PE 26:0_18:2

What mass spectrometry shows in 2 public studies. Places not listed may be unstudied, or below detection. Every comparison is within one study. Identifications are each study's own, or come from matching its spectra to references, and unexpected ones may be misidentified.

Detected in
- aerial parts (Arabidopsis thaliana): 1 study
- whole body (Haemonchus contortus): 1 study
- aerial parts (Oryza sativa): 1 study
- aerial parts (Solanum melongena): 1 study